# Proteins co-purifying with YFP-STAG2 lacking exon 32 versus mock GFP-Trap pull-down in human HCT116 cells

STAG2 (SA2) is a cohesin subunit whose alternatively spliced exon 32 encodes a basic region near the C-terminus. This pull-down used a YFP-tagged STAG2 isoform that lacks this exon. It was expressed for 40 hours in HCT116 colon cancer cells carrying the OsTIR1 auxin-degron component and captured from whole-cell lysates with GFP-binding nanobody beads. The comparison is against beads incubated with lysate from untransfected cells.

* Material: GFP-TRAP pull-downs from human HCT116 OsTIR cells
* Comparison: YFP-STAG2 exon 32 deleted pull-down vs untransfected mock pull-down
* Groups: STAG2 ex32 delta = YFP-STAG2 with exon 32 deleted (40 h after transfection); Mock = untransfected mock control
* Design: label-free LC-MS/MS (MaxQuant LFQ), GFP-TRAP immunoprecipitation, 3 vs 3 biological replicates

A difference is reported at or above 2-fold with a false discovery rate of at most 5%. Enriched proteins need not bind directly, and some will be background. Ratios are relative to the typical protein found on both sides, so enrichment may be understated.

Of 128 proteins compared, 59 were enriched.

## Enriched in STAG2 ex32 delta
* HSPA1A/HSPA1B – Heat shock 70 kDa protein 1A; 29×, 3/3 agree, q=0.001
* HSPA5 – Endoplasmic reticulum chaperone BiP; 15×, 3/3 agree, q=0.002
* RPL3 – Large ribosomal subunit protein uL3; 13×, 2/2 agree, q=0.004
* PKM – Pyruvate kinase PKM; 10×, 3/3 agree, q=0.002
* UBC/UBB/RPS27A/… – Polyubiquitin-C; 8.4×, 2/2 agree, q=0.007
* RPS3 – Small ribosomal subunit protein uS3; 8.1×, 3/3 agree, q=0.004
* HSPA8 – Heat shock cognate 71 kDa protein; 7.7×, 3/3 agree, q=0.002
* MKI67 – Proliferation marker protein Ki-67; 7.3×, 2/2 agree, q=0.007
* EIF4A1 – Eukaryotic initiation factor 4A-I; 5×, 3/3 agree, q=0.005
* PHB2 – Prohibitin-2; 4.6×, 2/2 agree, q=0.02
* NUMA1 – Nuclear mitotic apparatus protein 1; 4.2×, 2/2 agree, q=0.02
* RPS6 – Small ribosomal subunit protein eS6; 4.1×, 2/2 agree, q=0.02
* TUBA1B – Tubulin alpha-1B chain; 4.1×, 3/3 agree, q=0.03
* NONO – Non-POU domain-containing octamer-binding protein; 3.4×, 3/3 agree, q=0.02
* EEF1A1/EEF1A1P5 – Elongation factor 1-alpha 1; 3.4×, 3/3 agree, q=0.01
* HNRNPU – Heterogeneous nuclear ribonucleoprotein U; 3.1×, 3/3 agree, q=0.04
* HSPA9 – Stress-70 protein, mitochondrial; 2.8×, 3/3 agree, q=0.04
* HSP90AB1 – Heat shock protein HSP 90-beta; 2.3×, 3/3 agree, q=0.03
* RPS8 – Small ribosomal subunit protein eS8; 2.2×, 3/3 agree, q=0.03
* RPL4 – Large ribosomal subunit protein uL4; 2.2×, 3/3 agree, q=0.03

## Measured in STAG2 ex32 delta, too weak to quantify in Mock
* STAG2 – Cohesin subunit SA-2; 3/3 replicates
* RPS4X – Small ribosomal subunit protein eS4, X isoform; 3/3 replicates
* RPL7 – Large ribosomal subunit protein uL30; 3/3 replicates
* RPS2 – Small ribosomal subunit protein uS5; 3/3 replicates
* SLC25A5 – ADP/ATP translocase 2; 3/3 replicates
* SMC3 – Structural maintenance of chromosomes protein 3; 3/3 replicates
* RPS9 – Small ribosomal subunit protein uS4; 3/3 replicates
* VDAC2 – Non-selective voltage-gated ion channel VDAC2; 3/3 replicates
* RPL26/RPL26L1 – Large ribosomal subunit protein uL24; 3/3 replicates
* SMC1A – Structural maintenance of chromosomes protein 1A; 3/3 replicates
* RPL6 – Large ribosomal subunit protein eL6; 3/3 replicates
* RPL28 – Large ribosomal subunit protein eL28; 3/3 replicates
* DDX6 – Probable ATP-dependent RNA helicase DDX6; 3/3 replicates
* SLC25A3 – Solute carrier family 25 member 3; 3/3 replicates
* RPL11 – Large ribosomal subunit protein uL5; 3/3 replicates
* TCF25 – Ribosome quality control complex subunit TCF25; 3/3 replicates
* RPL13A – Large ribosomal subunit protein uL13; 3/3 replicates
* RPL10A – Large ribosomal subunit protein uL1; 3/3 replicates
* ATP5F1C – ATP synthase F(1) complex subunit gamma, mitochondrial; 3/3 replicates
* MAP4 – Microtubule-associated protein 4; 3/3 replicates
* RPL13 – Large ribosomal subunit protein eL13; 3/3 replicates
* RPL17 – Large ribosomal subunit protein uL22; 3/3 replicates
* RPS23 – Small ribosomal subunit protein uS12; 3/3 replicates
* RAD21 – Double-strand-break repair protein rad21 homolog; 3/3 replicates
* MYO1C – Unconventional myosin-Ic; 3/3 replicates
* DDX47 – Probable ATP-dependent RNA helicase DDX47; 3/3 replicates
* TCP1 – T-complex protein 1 subunit alpha; 3/3 replicates
* RPL19 – Large ribosomal subunit protein eL19; 3/3 replicates
* PSMD3 – 26S proteasome non-ATPase regulatory subunit 3; 3/3 replicates
* RPL10 – Large ribosomal subunit protein uL16; 3/3 replicates
* AP2A1 – AP-2 complex subunit alpha-1; 3/3 replicates
* COPG1 – Coatomer subunit gamma-1; 3/3 replicates
* RPS14 – Small ribosomal subunit protein uS11; 3/3 replicates
* RPS7 – Small ribosomal subunit protein eS7; 3/3 replicates
* YTHDF2 – YTH domain-containing family protein 2; 3/3 replicates
* ATAD3B – ATPase family AAA domain-containing protein 3B; 3/3 replicates
* PRPF6 – Pre-mRNA-processing factor 6; 3/3 replicates
* RPL27A – Large ribosomal subunit protein uL15; 3/3 replicates
* UQCRC2 – Cytochrome b-c1 complex subunit 2, mitochondrial; 3/3 replicates

Even without exon 32, the tagged STAG2 brought down SMC1A and SMC3, which were detected only with the bait, so the isoform still assembles into cohesin. RNA-associated proteins such as HNRNPU, NONO and DDX6 are also enriched. The many chaperones (HSPA1A, HSPA8, HSPA5) and ribosomal proteins near the top are frequent companions of overexpressed baits and should not be read as specific partners on this evidence alone.